Proteome response of primary human umbilical vein endothelial cells to 1 mM glyoxal for 48 hours

Primary human umbilical vein endothelial cells were treated with 1 mM glyoxal for 48 hours and compared with untreated cells. Glyoxal is a cell-permeable reactive dicarbonyl that glycates lysines to form carboxymethyllysine, one of the most abundant advanced glycation end products, and at high doses it causes proteotoxic stress and perturbs the cell cycle. Whole-cell proteomes were measured by data-independent acquisition mass spectrometry.

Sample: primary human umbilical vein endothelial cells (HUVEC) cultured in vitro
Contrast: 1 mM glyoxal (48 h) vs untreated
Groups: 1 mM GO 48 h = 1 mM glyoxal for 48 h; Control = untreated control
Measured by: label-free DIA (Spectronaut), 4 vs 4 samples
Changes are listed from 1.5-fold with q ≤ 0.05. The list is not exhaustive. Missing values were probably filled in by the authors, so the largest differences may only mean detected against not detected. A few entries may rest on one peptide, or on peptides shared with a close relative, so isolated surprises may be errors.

Of 5205 proteins tested, 38 were higher and 57 lower in “1 mM GO 48 h” than in “Control”.

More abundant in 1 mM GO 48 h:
gene	name	fold_change	replicates_agreeing
HMOX1	Heme oxygenase 1	18-fold	4/4
NIBAN1	Protein Niban 1	3.6-fold	4/4
MFSD5	Molybdate-anion transporter	2.9-fold	4/4
SLC3A2	Amino acid transporter heavy chain SLC3A2	2.7-fold	4/4
PSAT1	Phosphoserine aminotransferase	2.5-fold	4/4
NDRG1	Protein NDRG1	2.4-fold	4/4
NUP133	Nuclear pore complex protein Nup133	2.3-fold	4/4
SARS1	Serine--tRNA ligase, cytoplasmic	2.2-fold	4/4
RNF149	E3 ubiquitin-protein ligase RNF149	2.1-fold	4/4
PHGDH	D-3-phosphoglycerate dehydrogenase	2-fold	4/4
CDC42EP2	Cdc42 effector protein 2	1.9-fold	4/4
LRRK1	Leucine-rich repeat serine/threonine-protein kinase 1	1.9-fold	4/4
TPRG1L	Tumor protein p63-regulated gene 1-like protein	1.8-fold	4/4
SQSTM1	Sequestosome-1	1.8-fold	4/4
PCK2	Phosphoenolpyruvate carboxykinase [GTP], mitochondrial	1.8-fold	4/4
RIOK3	Serine/threonine-protein kinase RIO3	1.8-fold	4/4
GARS1	Glycine--tRNA ligase	1.8-fold	4/4
ATP1B1	Sodium/potassium-transporting ATPase subunit beta-1	1.7-fold	4/4
CDKN1A	Cyclin-dependent kinase inhibitor 1	1.7-fold	4/4
EIF4EBP1	Eukaryotic translation initiation factor 4E-binding protein 1	1.7-fold	4/4
FBXO30	F-box only protein 30	1.7-fold	4/4
PSPH	Phosphoserine phosphatase	1.7-fold	4/4
FTH1	Ferritin heavy chain	1.7-fold	4/4
ASB6	Ankyrin repeat and SOCS box protein 6	1.7-fold	4/4
YARS1	Tyrosine--tRNA ligase, cytoplasmic	1.6-fold	4/4
SLC7A1	High affinity cationic amino acid transporter 1	1.6-fold	4/4
TXNRD1	Thioredoxin reductase 1, cytoplasmic	1.6-fold	4/4
VAT1	Synaptic vesicle membrane protein VAT-1 homolog	1.6-fold	4/4
FRG1	Protein FRG1	1.6-fold	4/4
RNF113A	E3 ubiquitin-protein ligase RNF113A	1.6-fold	4/4
ESAM	Endothelial cell-selective adhesion molecule	1.6-fold	4/4
HMGA1	High mobility group protein HMG-I/HMG-Y	1.6-fold	4/4
TSC22D4	TSC22 domain family protein 4	1.6-fold	4/4
NIF3L1	NIF3-like protein 1	1.5-fold	4/4
MYCT1	Myc target protein 1	1.5-fold	4/4
TIMM44	Mitochondrial import inner membrane translocase subunit TIM44	1.5-fold	4/4
TNFRSF10B	Tumor necrosis factor receptor superfamily member 10B	1.5-fold	4/4
SDCBP	Syntenin-1	1.5-fold	4/4

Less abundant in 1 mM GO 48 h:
symbol	description	fold_change	replicates_agreeing
HSPG2	Basement membrane-specific heparan sulfate proteoglycan core protein	3.5-fold	4/4
EMCN	Endomucin	2.9-fold	4/4
THBS1	Thrombospondin-1	2.9-fold	4/4
TPM1	Tropomyosin alpha-1 chain	2.9-fold	4/4
SPARC	SPARC	2.8-fold	4/4
BGN	Biglycan	2.8-fold	4/4
ARHGEF28	Rho guanine nucleotide exchange factor 28	2.7-fold	4/4
COL18A1	Collagen alpha-1(XVIII) chain	2.5-fold	4/4
TYMS	Thymidylate synthase	2.4-fold	4/4
UHRF1	E3 ubiquitin-protein ligase UHRF1	2.4-fold	4/4
CLU	Clusterin	2.3-fold	4/4
KPNA2	Importin subunit alpha-1	2.3-fold	4/4
VWF	von Willebrand factor	2.2-fold	4/4
PTGIS	Prostacyclin synthase	2.2-fold	4/4
PRIM2	DNA primase large subunit	2.2-fold	4/4
GALNT1	Polypeptide N-acetylgalactosaminyltransferase 1	2.2-fold	4/4
SELENON	Selenoprotein N	2.1-fold	4/4
MRC2	C-type mannose receptor 2	2-fold	4/4
PREX2	Phosphatidylinositol 3,4,5-trisphosphate-dependent Rac exchanger 2 protein	2-fold	4/4
HHIP	Hedgehog-interacting protein	1.9-fold	4/4
ADGRG6	Adhesion G-protein coupled receptor G6	1.9-fold	4/4
CCN2	CCN family member 2	1.9-fold	4/4
EFEMP1	EGF-containing fibulin-like extracellular matrix protein 1	1.9-fold	4/4
HDLBP	Vigilin	1.9-fold	4/4
ZDHHC13	Palmitoyltransferase ZDHHC13	1.8-fold	4/4
DNAJB4	DnaJ homolog subfamily B member 4	1.8-fold	4/4
LMCD1	LIM and cysteine-rich domains protein 1	1.8-fold	4/4
P4HA3	Prolyl 4-hydroxylase subunit alpha-3	1.8-fold	4/4
STAT1	Signal transducer and activator of transcription 1-alpha/beta	1.8-fold	4/4
ADD3	Gamma-adducin	1.8-fold	4/4
P3H4	Endoplasmic reticulum protein SC65	1.7-fold	4/4
LIMS3/LIMS4	LIM and senescent cell antigen-like-containing domain protein 3	1.7-fold	4/4
MCM7	DNA replication licensing factor MCM7	1.7-fold	4/4
MCM6	DNA replication licensing factor MCM6	1.7-fold	4/4
SLC2A1	Solute carrier family 2, facilitated glucose transporter member 1	1.7-fold	4/4
LXN	Latexin	1.7-fold	4/4
MCM3	DNA replication licensing factor MCM3	1.7-fold	4/4
GRAP	GRB2-related adapter protein	1.6-fold	4/4
MTMR10	Myotubularin-related protein 10	1.6-fold	4/4
DCAF8	DDB1- and CUL4-associated factor 8	1.6-fold	4/4
PLOD1	Procollagen-lysine,2-oxoglutarate 5-dioxygenase 1	1.6-fold	4/4
P3H3	Prolyl 3-hydroxylase 3	1.6-fold	4/4
GLCE	D-glucuronyl C5-epimerase	1.6-fold	4/4
PIR	Pirin	1.6-fold	4/4
ADI1	Acireductone dioxygenase	1.6-fold	4/4
ISYNA1	Inositol-3-phosphate synthase 1	1.6-fold	4/4
MCM2	DNA replication licensing factor MCM2	1.6-fold	4/4
F11R	Junctional adhesion molecule A	1.6-fold	4/4
ARHGAP18	Rho GTPase-activating protein 18	1.6-fold	4/4
PDLIM1	PDZ and LIM domain protein 1	1.6-fold	4/4
TXNDC5	Thioredoxin domain-containing protein 5	1.6-fold	4/4
P4HA2	Prolyl 4-hydroxylase subunit alpha-2	1.5-fold	4/4
SDF4	45 kDa calcium-binding protein	1.5-fold	4/4
NMT2	Glycylpeptide N-tetradecanoyltransferase 2	1.5-fold	4/4
RRBP1	Ribosome-binding protein 1	1.5-fold	4/4
RRM1	Ribonucleoside-diphosphate reductase large subunit	1.5-fold	4/4
MCM4	DNA replication licensing factor MCM4	1.5-fold	4/4

Heme oxygenase 1 rises about 18-fold, alongside other antioxidant-response proteins (TXNRD1, FTH1, SQSTM1) and a set of amino acid stress genes typical of ATF4 signalling, including serine synthesis enzymes (PHGDH, PSAT1, PSPH), amino acid transporters (SLC3A2, SLC7A1) and tRNA ligases. The cell-cycle inhibitor CDKN1A increases while DNA replication and proliferation proteins (TYMS, UHRF1, PRIM2, MCM4, KPNA2) decrease, consistent with slowed proliferation. Secreted and basement membrane proteins characteristic of endothelium (HSPG2, SPARC, THBS1, BGN, COL18A1, VWF, endomucin) are also lower; the untreated cells were the controls of a parallel 14-day series, so part of this matrix difference may reflect culture duration rather than glyoxal alone.